**Testis proteome of aged male mice after injection of young-plasma small extracellular vesicles**

Male C57BL/6J mice aged 21 months were injected intravenously seven times over two weeks with PBS or with small extracellular vesicles from the plasma of 2-month-old males. Such vesicles carry microRNAs, and the study links them to higher PGC-1α and improved mitochondrial energy metabolism in aged tissues. Whole testis was analysed by iTRAQ-based quantitative proteomics.

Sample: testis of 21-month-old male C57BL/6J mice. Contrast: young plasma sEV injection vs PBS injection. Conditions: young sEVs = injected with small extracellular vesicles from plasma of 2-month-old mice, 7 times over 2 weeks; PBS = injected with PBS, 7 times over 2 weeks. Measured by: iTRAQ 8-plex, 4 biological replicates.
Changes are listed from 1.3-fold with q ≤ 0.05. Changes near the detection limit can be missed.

Of 4053 proteins compared, 34 were higher and 22 lower in “young sEVs” than in “PBS”.

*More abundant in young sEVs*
Stim2 (Stromal interaction molecule 2): 3.1-fold, 4/4 agree, q=0.01; Ube2r2 (Ubiquitin-conjugating enzyme E2 R2): 2.2-fold, 4/4 agree, q=0.03; Nqo1 (NAD(P)H dehydrogenase [quinone] 1): 2.2-fold, 4/4 agree, q=0.02; Mien1 (Migration and invasion enhancer 1): 2.1-fold, 4/4 agree, q=0.04; Pgm5 (Phosphoglucomutase-like protein 5): 2-fold, 4/4 agree, q=0.04; Cyp27a1 (Sterol 26-hydroxylase, mitochondrial): 1.9-fold, 4/4 agree, q=0.05; Hs1bp3 (HCLS1-binding protein 3): 1.9-fold, 4/4 agree, q=0.03; Ep300 (Histone acetyltransferase p300): 1.9-fold, 4/4 agree, q=0.05; Gata4 (Transcription factor GATA-4): 1.8-fold, 4/4 agree, q=0.03; Exosc5 (Exosome complex component RRP46): 1.8-fold, 4/4 agree, q=0.04; Ccdc157 (Coiled-coil domain-containing protein 157): 1.8-fold, 4/4 agree, q=0.04; Kif23 (Kinesin-like protein KIF23): 1.8-fold, 4/4 agree, q=0.04; Trappc6b (Trafficking protein particle complex subunit 6B): 1.7-fold, 4/4 agree, q=0.04; Znf622 (Cytoplasmic 60S subunit biogenesis factor ZNF622): 1.7-fold, 4/4 agree, q=0.04.
Vps18 (Vacuolar protein sorting-associated protein 18 homolog): 1.7-fold, 4/4 agree, q=0.04; Daxx (Death domain-associated protein 6): 1.7-fold, 4/4 agree, q=0.04; Hgh1 (Protein HGH1 homolog): 1.6-fold, 4/4 agree, q=0.04; Eif1ax (Eukaryotic translation initiation factor 1A, X-chromosomal): 1.6-fold, 4/4 agree, q=0.04; Mrps31 (Small ribosomal subunit protein mS31): 1.6-fold, 4/4 agree, q=0.04; Serpinf1 (Pigment epithelium-derived factor): 1.6-fold, 4/4 agree, q=0.04; Gdpgp1 (GDP-D-glucose phosphorylase 1): 1.6-fold, 4/4 agree, q=0.04; Ahdc1 (Transcription factor Gibbin): 1.5-fold, 4/4 agree, q=0.05; Mrpl38 (Large ribosomal subunit protein mL38): 1.5-fold, 4/4 agree, q=0.04; Clptm1 (Putative lipid scramblase CLPTM1): 1.5-fold, 4/4 agree, q=0.04; Katnb1 (Katanin p80 WD40 repeat-containing subunit B1): 1.5-fold, 4/4 agree, q=0.04; Wwp2 (NEDD4-like E3 ubiquitin-protein ligase WWP2): 1.5-fold, 4/4 agree, q=0.04; Rock1 (Rho-associated protein kinase 1): 1.5-fold, 4/4 agree, q=0.04; Pudp (Pseudouridine-5'-phosphatase): 1.5-fold, 4/4 agree, q=0.04.
Sin3a (Paired amphipathic helix protein Sin3a): 1.5-fold, 4/4 agree, q=0.04; Adhfe1 (Hydroxyacid-oxoacid transhydrogenase, mitochondrial): 1.5-fold, 4/4 agree, q=0.04; Timm29 (Mitochondrial import inner membrane translocase subunit Tim29): 1.4-fold, 4/4 agree, q=0.04; Parn (Poly(A)-specific ribonuclease PARN): 1.4-fold, 4/4 agree, q=0.04; Adam3 (A disintegrin and metallopeptidase domain 3): 1.4-fold, 4/4 agree, q=0.04; Jmy (Junction-mediating and -regulatory protein): 1.4-fold, 4/4 agree, q=0.04.

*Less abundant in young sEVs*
Ccdc90b (Coiled-coil domain-containing protein 90B, mitochondrial): 2.4-fold, 4/4 agree, q=0.04; Smarcd1 (SWI/SNF-related matrix-associated actin-dependent regulator of chromatin subfamily D member 1): 2.2-fold, 4/4 agree, q=0.04; Xlr3c (X-linked lymphocyte-regulated protein 3C): 2.2-fold, 4/4 agree, q=0.04; Slc25a19 (Mitochondrial thiamine pyrophosphate carrier): 2.2-fold, 4/4 agree, q=0.04; Rab12 (Ras-related protein Rab-12): 2.1-fold, 4/4 agree, q=0.03; Ehbp1l1 (EH domain-binding protein 1-like protein 1): 2.1-fold, 4/4 agree, q=0.04; Nfkb2 (Nuclear factor NF-kappa-B p100 subunit): 2.1-fold, 4/4 agree, q=0.04; Ptpn9 (Tyrosine-protein phosphatase non-receptor type 9): 2.1-fold, 4/4 agree, q=0.04; Rnf151 (RING finger protein 151): 1.8-fold, 4/4 agree, q=0.04; Fadd (FAS-associated death domain protein): 1.8-fold, 4/4 agree, q=0.04; Rab24 (Ras-related protein Rab-24): 1.6-fold, 4/4 agree, q=0.04; Gga1 (ADP-ribosylation factor-binding protein GGA1): 1.6-fold, 4/4 agree, q=0.04; Ift70a1 (Intraflagellar transport protein 70A1): 1.6-fold, 4/4 agree, q=0.04; Spc24 (Kinetochore protein Spc24): 1.6-fold, 4/4 agree, q=0.04; Rhot2 (Mitochondrial Rho GTPase 2): 1.6-fold, 4/4 agree, q=0.04; Rab3b (Ras-related protein Rab-3B): 1.6-fold, 4/4 agree, q=0.04; Sec14l4 (SEC14-like protein 4): 1.6-fold, 4/4 agree, q=0.04; Fam118a (Protein FAM118A): 1.5-fold, 4/4 agree, q=0.04; Sphk2 (Sphingosine kinase 2): 1.5-fold, 4/4 agree, q=0.04; Adck1 (AarF domain-containing protein kinase 1): 1.5-fold, 4/4 agree, q=0.04; Chp1 (Calcineurin B homologous protein 1): 1.5-fold, 4/4 agree, q=0.04; Osbp2 (Oxysterol-binding protein 2): 1.5-fold, 4/4 agree, q=0.04.

Higher proteins include NQO1, a classic antioxidant-response enzyme, the acetyltransferase p300, and GATA4, a transcription factor of Sertoli and Leydig cells. Lower proteins include the mitochondrial thiamine pyrophosphate carrier SLC25A19 and the NF-κB precursor p100.